Bos taurus CHMP4B CHMP4B protein

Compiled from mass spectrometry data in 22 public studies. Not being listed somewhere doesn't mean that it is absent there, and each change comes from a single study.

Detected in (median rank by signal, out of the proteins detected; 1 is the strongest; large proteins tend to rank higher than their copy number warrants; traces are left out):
myoblasts; rank 380 of 4800 (1 study)
testis; rank 620 of 4400 (1 study)
MDBK cells (Bos taurus with Caprine alphaherpesvirus 1); rank 610 of 3100 (1 study)
MDBK cells; rank 650 of 3100 (1 study)
8-12 cell embryo; rank 520 of 1600 (1 study)
cumulus cells; rank 670 of 2100 (1 study)
granulosa cells; rank 1100 of 4100 (1 study)
rumen epithelium; rank 1000 of 3000 (1 study)
oocytes; rank 540 of 840 (1 study)
anterior pituitary; rank 1200 of 3800 (1 study)
4-6 cell embryo; rank 870 of 1600 (1 study)
corpus luteum; rank 900 of 1700 (1 study)
cerebral cortex; rank 760 of 1200 (1 study)
embryo; rank 950 of 1700 (1 study)
blastocyst; rank 1100 of 2200 (2 studies, 940 to 1200)
arcuate nucleus; rank 1600 of 4300 (1 study)
milk somatic cells; rank 970 of 1500 (1 study)
endometrial epithelial cells; rank 1000 of 1700 (1 study)
kidney; rank 3100 of 5200 (1 study)

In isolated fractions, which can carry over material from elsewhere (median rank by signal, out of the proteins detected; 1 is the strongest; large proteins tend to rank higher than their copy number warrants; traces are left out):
rod outer segments, membranes; rank 120 of 2900 (1 study)
uterine fluid, extracellular vesicles; rank 290 of 2100 (1 study)
lens cortex, insoluble fraction; rank 230 of 800 (1 study)
seminal plasma, extracellular vesicles; rank 340 of 1800 (1 study)
oviduct, decellularized extracellular matrix; rank 510 of 2500 (1 study)

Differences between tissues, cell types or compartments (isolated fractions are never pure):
soluble fraction of lens cortex fiber cells from bovine lenses | outer cortex region 1 vs outer cortex region 2 | 1.9x higher (n=4)
insoluble fraction of lens cortex fiber cells from bovine lenses | outer cortex region 2 vs inner cortex | 1.9x lower (n=4)
soluble fraction of lens cortex fiber cells from bovine lenses | outer cortex region 2 vs inner cortex | 2.2x higher (n=4)